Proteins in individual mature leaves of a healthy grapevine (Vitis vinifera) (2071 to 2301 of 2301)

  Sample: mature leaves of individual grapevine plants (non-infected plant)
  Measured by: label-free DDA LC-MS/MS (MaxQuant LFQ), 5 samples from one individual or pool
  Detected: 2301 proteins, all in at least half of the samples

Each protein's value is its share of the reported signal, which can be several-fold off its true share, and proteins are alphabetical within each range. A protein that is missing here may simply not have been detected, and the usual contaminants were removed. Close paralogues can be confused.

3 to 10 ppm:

| Gene name | Description |
| --- | --- |
| 26N20_100 | Ethanolamine-phosphate cytidylyltransferase |
| COI1 | Coronatine insensitive 1 |
| F3'H | Flavonoid-3-hydroxylase |
| FLS5 | Uncharacterized protein |
| I2E7N9 | Carotenoid cleavage dioxygenase 1 |
| LBCY2 | lycopene beta-cyclase |
| PR10.3 | Pathogenesis-related protein 10.3 |
| VITISV_003252 | RRM domain-containing protein |
| VITISV_012919 | FAS1 domain-containing protein |
| VITISV_013713 | Integrase catalytic domain-containing protein |
| VITISV_013832 | DUF538 domain-containing protein |
| VITISV_017316 | ATP citrate synthase |
| VITISV_019335 | Kynurenine formamidase |
| VITISV_019563 | Uncharacterized protein |
| VITISV_019972 | Reverse transcriptase domain-containing protein |
| VITISV_021416 | Uncharacterized protein |
| VITISV_024563 | Sucrose synthase |
| VITISV_027762 | glycerophosphodiester phosphodiesterase |
| VITISV_029294 | UDP-N-acetylglucosamine--dolichyl-phosphate N-acetylglucosaminephosphotransferase |
| VITISV_030074 | Uncharacterized protein |
| VITISV_032053 | YTH domain-containing family protein |
| VITISV_032133 | SEC1 family transport protein SLY1 |
| VITISV_032629 | Alpha/beta hydrolase fold-3 domain-containing protein |
| VITISV_033219 | 40S ribosomal protein S21 |
| VITISV_033511 | Phosphoglycerate mutase-like protein 1 |
| VITISV_034708 | Peroxidase |
| VITISV_038292 | Protein DETOXIFICATION |
| VITISV_039485 | DNA/pantothenate metabolism flavoprotein C-terminal domain-containing protein |
| VITISV_041184 | Heat shock cognate 70 kDa protein |
| VIT_00s0207g00270 | Thioredoxin-like protein HCF164, chloroplastic |
| VIT_00s0231g00070 | Cytochrome b561 and DOMON domain-containing protein |
| VIT_00s0252g00050 | Uncharacterized protein |
| VIT_00s0252g00070 | Eukaryotic translation initiation factor 3 subunit E |
| VIT_00s0267g00030 | Membrane protein of ER body-like protein |
| VIT_00s0349g00060 | HTH La-type RNA-binding domain-containing protein |
| VIT_00s0561g00030 | U2 snRNP auxiliary factor large subunit |
| VIT_01s0010g03380 | 60S ribosomal protein L17-2 |
| VIT_01s0011g00870 | Macro domain-containing protein |
| VIT_01s0011g00880 | Hemimethylated DNA-binding domain-containing protein |
| VIT_01s0011g05280 | Transmembrane protein 214-A |
| VIT_01s0011g05300 | Uncharacterized protein |
| VIT_01s0011g05730 | Uncharacterized protein |
| VIT_01s0011g06300 | Annexin |
| VIT_01s0026g01660 | alpha-amylase |
| VIT_01s0127g00070 | High affinity nitrate transporter 2.5 |
| VIT_01s0150g00590 | Uncharacterized protein |
| VIT_02s0012g02530 | phosphomevalonate kinase |
| VIT_02s0012g02660 | PCI domain-containing protein |
| VIT_02s0025g01570 | Dynamin-related protein 5A |
| VIT_02s0025g02010 | PCI domain-containing protein |
| VIT_02s0025g03380 | Short-chain dehydrogenase TIC 32, chloroplastic |
| VIT_02s0025g03550 | non-specific serine/threonine protein kinase |
| VIT_02s0025g03680 | Tubulin beta chain |
| VIT_02s0154g00140 | beta-ketoacyl-[acyl-carrier-protein] synthase III |
| VIT_03s0038g02200 | Peptidyl-prolyl cis-trans isomerase |
| VIT_03s0038g02440 | HMA domain-containing protein |
| VIT_03s0038g02620 | RRM domain-containing protein |
| VIT_04s0008g01170 | AAA+ ATPase domain-containing protein |
| VIT_04s0008g01900 | DUF7880 domain-containing protein |
| VIT_04s0008g03370 | Transcriptional regulatory protein |
| VIT_04s0008g03800 | La protein 1 |
| VIT_04s0008g06490 | ER membrane protein complex subunit 7 beta-sandwich domain-containing protein |
| VIT_04s0023g01400 | Protein phosphatase |
| VIT_04s0079g00230 | Sucrose synthase |
| VIT_05s0077g00940 | Phytochrome |
| VIT_05s0077g02310 | Uncharacterized protein |
| VIT_05s0136g00140 | Protein kinase domain-containing protein |
| VIT_06s0004g01200 | 1,3-beta-glucan synthase |
| VIT_06s0004g03100 | MLO-like protein |
| VIT_06s0004g03970 | E3 UFM1-protein ligase 1-like |
| VIT_06s0004g05030 | AAA+ ATPase domain-containing protein |
| VIT_06s0004g05430 | Tropinone reductase-like, chloroplastic |
| VIT_06s0009g03810 | Nuclear cap-binding protein subunit 1 |
| VIT_06s0061g01040 | Protein argonaute 5 |
| VIT_07s0005g02820 | Peptidase C1A papain C-terminal domain-containing protein |
| VIT_07s0005g05790 | Vesicle-associated membrane protein 726 |
| VIT_07s0031g01740 | ATP synthase 24 kDa subunit, mitochondrial |
| VIT_07s0031g02220 | Uncharacterized protein |
| VIT_07s0104g01410 | OTU domain-containing protein |
| VIT_07s0129g00990 | Protein kinase domain-containing protein |
| VIT_07s0141g00040 | protein-serine/threonine phosphatase |
| VIT_07s0141g00310 | Phosphoribulokinase/uridine kinase domain-containing protein |
| VIT_07s0141g00520 | Carboxypeptidase |
| VIT_07s0185g00170 | Methyltransferase domain-containing protein |
| VIT_08s0007g02960 | PX domain-containing protein |
| VIT_08s0007g03940 | C2H2-type domain-containing protein |
| VIT_08s0007g04520 | Nicotinate N-methyltransferase 1 |
| VIT_08s0007g05060 | ABC transporter B family member 1 |
| VIT_08s0007g05120 | DNA gyrase subunit B |
| VIT_08s0007g06830 | Uncharacterized protein |
| VIT_08s0040g02830 | P-type Ca(2+) transporter |
| VIT_08s0056g01170 | RanBP2-type domain-containing protein |
| VIT_09s0002g00810 | (S)-2-hydroxy-acid oxidase |
| VIT_09s0002g05620 | RING-type E3 ubiquitin transferase |
| VIT_09s0018g01940 | Pyruvate dehydrogenase E1 component subunit alpha |
| VIT_09s0054g00370 | alpha-1,2-Mannosidase |
| VIT_10s0003g00670 | Apoptosis inhibitor 5-like protein API5 |
| VIT_10s0003g02660 | Ribosome maturation factor RimM |
| VIT_10s0003g03300 | DUF538 domain-containing protein |
| VIT_10s0116g00590 | Pectinesterase |
| VIT_11s0016g02170 | Histone-binding protein RBBP4-like N-terminal domain-containing protein |
| VIT_11s0016g04320 | Nudix hydrolase domain-containing protein |
| VIT_11s0149g00030 | Transmembrane 9 superfamily member |
| VIT_12s0028g03770 | DNA-directed RNA polymerase subunit beta |
| VIT_12s0034g01080 | 3-isopropylmalate dehydrogenase |
| VIT_12s0057g01080 | Nitrile-specifier protein 5 |
| VIT_12s0059g02020 | glutamate formimidoyltransferase |
| VIT_12s0142g00330 | Copper-transporting ATPase PAA1, chloroplastic |
| VIT_12s0142g00440 | HVA22-like protein |
| VIT_13s0019g02000 | PUM-HD domain-containing protein |
| VIT_13s0084g00850 | NAD(P)H dehydrogenase (quinone) |
| VIT_13s0175g00100 | SUN domain-containing protein |
| VIT_14s0006g01080 | Protein kinase domain-containing protein |
| VIT_14s0066g00800 | DUF1421 domain-containing protein |
| VIT_14s0066g01070 | Peptide deformylase |
| VIT_14s0068g01730 | ABC transporter domain-containing protein |
| VIT_14s0083g00300 | Transmembrane protein 33-like |
| VIT_14s0171g00230 | Transcription termination factor MTERF5, chloroplastic |
| VIT_15s0021g00320 | Uncharacterized protein |
| VIT_15s0021g00830 | 10 kDa chaperonin 1, chloroplastic |
| VIT_15s0021g02450 | Elongation factor G, mitochondrial |
| VIT_15s0045g01310 | UMP-CMP kinase |
| VIT_15s0046g00300 | Exportin-2 |
| VIT_15s0046g00740 | Clu domain-containing protein |
| VIT_15s0046g02050 | Uncharacterized protein |
| VIT_15s0046g02200 | Exocyst complex component SEC10b |
| VIT_15s0046g03400 | Uncharacterized protein |
| VIT_15s0048g00750 | 4-hydroxy-tetrahydrodipicolinate synthase |
| VIT_16s0039g00300 | Uncharacterized protein |
| VIT_16s0039g00920 | Cytochrome P450 89A2 |
| VIT_17s0000g00280 | Uncharacterized protein |
| VIT_17s0000g00300 | Signal recognition particle subunit SRP68 |
| VIT_17s0000g00960 | DEK-C domain-containing protein |
| VIT_17s0000g01270 | Ubiquitin-like 1-activating enzyme E1A |
| VIT_17s0000g01520 | 60S ribosomal protein L17-2 |
| VIT_17s0000g01790 | 4-coumarate--CoA ligase-like 9 |
| VIT_17s0000g04680 | Peptidase S49 domain-containing protein |
| VIT_17s0000g07820 | LIM domain-containing protein WLIM1 |
| VIT_17s0000g08140 | non-specific serine/threonine protein kinase |
| VIT_17s0000g09110 | 60S ribosomal protein L27a-3 |
| VIT_17s0000g09700 | Protein SIEVE ELEMENT OCCLUSION B |
| VIT_17s0000g10260 | ABC1 atypical kinase-like domain-containing protein |
| VIT_17s0053g01010 | TFIIB-type domain-containing protein |
| VIT_18s0001g01830 | NAD(+) kinase |
| VIT_18s0001g03230 | N-acyl-L-amino-acid amidohydrolase |
| VIT_18s0001g03600 | Class II Histidinyl-tRNA synthetase (HisRS)-like catalytic core domain-containing protein |
| VIT_18s0001g03660 | ACT domain-containing protein |
| VIT_18s0001g03910 | Nitrate reductase |
| VIT_18s0001g04860 | Bifunctional aspartate aminotransferase and glutamate/aspartate-prephenate aminotransferase |
| VIT_18s0001g07590 | argininosuccinate lyase |
| VIT_18s0001g08280 | K Homology domain-containing protein |
| VIT_18s0001g10510 | Thioredoxin-like 4, chloroplastic |
| VIT_18s0001g15550 | Carboxypeptidase |
| VIT_18s0072g00720 | Exocyst complex component SEC5 |
| VIT_18s0072g00860 | Uncharacterized protein |
| VIT_18s0089g01230 | fructokinase |
| VIT_19s0014g01460 | UBC core domain-containing protein |
| VIT_19s0014g02370 | 3-hydroxybutyryl-CoA dehydrogenase |
| VIT_19s0014g02770 | RING-type E3 ubiquitin transferase |
| VIT_19s0015g01790 | WPP domain-interacting protein 1 |
| VIT_19s0085g01090 | Uncharacterized protein |
| VIT_19s0090g01300 | t-SNARE coiled-coil homology domain-containing protein |
| VIT_19s0135g00100 | 60S ribosomal protein L18a |

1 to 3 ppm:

| Symbol | Protein name |
| --- | --- |
| VITISV_007014 | Proton pump-interactor 1 |
| VITISV_007757 | non-specific serine/threonine protein kinase |
| VITISV_017244 | Uncharacterized protein |
| VITISV_026200 | Phosphoglycerate mutase-like protein 1 |
| VITISV_029655 | protein-serine/threonine phosphatase |
| VITISV_030600 | TPX2 C-terminal domain-containing protein |
| VITISV_030762 | GTPase Der |
| VITISV_033029 | Uncharacterized protein |
| VITISV_035585 | Carbohydrate kinase PfkB domain-containing protein |
| VITISV_041068 | ABC transporter domain-containing protein |
| VITISV_041117 | Cytochrome P450 704C1 |
| VITISV_041912 | Vacuolar protein sorting-associated protein 35 |
| VIT_00s0558g00020 | Protein CROWDED NUCLEI 4 |
| VIT_00s1463g00010 | Uncharacterized protein |
| VIT_01s0011g01490 | Protein kinase domain-containing protein |
| VIT_01s0011g02040 | Putative splicing factor 3A subunit 1 |
| VIT_01s0011g05630 | UBC core domain-containing protein |
| VIT_01s0011g05930 | S-adenosylmethionine-dependent methyltransferase |
| VIT_01s0026g01470 | Glycine-rich protein |
| VIT_01s0026g01970 | RRM domain-containing protein |
| VIT_01s0150g00640 | Uncharacterized protein |
| VIT_02s0012g00310 | Lon protease homolog 2, peroxisomal |
| VIT_02s0012g01790 | SEC7 domain-containing protein |
| VIT_02s0012g02570 | Extra-large guanine nucleotide-binding protein 3 |
| VIT_02s0025g01170 | NAB domain-containing protein |
| VIT_02s0025g01690 | Uncharacterized protein |
| VIT_02s0025g02480 | Protein kinase domain-containing protein |
| VIT_02s0025g04840 | Nudix hydrolase domain-containing protein |
| VIT_03s0038g04360 | MPN domain-containing protein |
| VIT_03s0038g04560 | 40S ribosomal protein S25 |
| VIT_04s0044g01000 | pectinesterase |
| VIT_04s0044g01180 | AAA+ ATPase domain-containing protein |
| VIT_05s0049g01770 | Eukaryotic translation initiation factor isoform 4E |
| VIT_06s0009g02510 | Proteasome-associated protein ECM29-like |
| VIT_06s0061g00360 | Glycosyltransferase |
| VIT_07s0005g00210 | Thiamine pyrophosphokinase |
| VIT_07s0031g01770 | VDE lipocalin domain-containing protein |
| VIT_07s0031g02950 | Ammonium transporter |
| VIT_07s0104g01030 | Serine/threonine-protein phosphatase |
| VIT_07s0141g00320 | 2Fe-2S ferredoxin-type domain-containing protein |
| VIT_08s0007g02840 | Uncharacterized protein |
| VIT_08s0007g07450 | YTH domain-containing family protein |
| VIT_08s0058g00370 | GYF domain-containing protein |
| VIT_09s0002g02140 | Transmembrane 9 superfamily member |
| VIT_09s0002g02640 | 40S ribosomal protein S30 |
| VIT_09s0054g00010 | 60S ribosomal protein L7-4 |
| VIT_10s0071g01100 | Alpha-galactosidase |
| VIT_11s0016g03290 | SKI-interacting protein SKIP SNW domain-containing protein |
| VIT_11s0037g00840 | Clu domain-containing protein |
| VIT_12s0055g00900 | Uncharacterized protein |
| VIT_12s0055g01130 | Protein phosphatase |
| VIT_12s0057g00550 | WRKY domain-containing protein |
| VIT_13s0067g01510 | Bacterial surface antigen (D15) domain-containing protein |
| VIT_14s0066g00610 | Titin-like |
| VIT_14s0068g00800 | t-SNARE coiled-coil homology domain-containing protein |
| VIT_15s0048g00220 | MSP domain-containing protein |
| VIT_16s0039g02200 | RING-type E3 ubiquitin transferase |
| VIT_17s0000g05720 | Uncharacterized protein |
| VIT_18s0001g12130 | Glycosyltransferase |
| VIT_18s0001g13370 | Uncharacterized protein |
| VIT_18s0122g00700 | AT-hook motif nuclear-localized protein |
| VIT_19s0015g00230 | Zinc transporter 2 |

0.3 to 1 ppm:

| Gene | Description |
| --- | --- |
| atpH | ATP synthase subunit c, chloroplastic |
| VIT_01s0026g01010 | Histone deacetylase interacting domain-containing protein |
| VIT_08s0040g01630 | Translin |
| VIT_09s0002g00970 | 40S ribosomal protein S29 |
| VIT_18s0076g00310 | Eukaryotic translation initiation factor 5B |
| vpp2 | Vacuolar pyrophosphatase |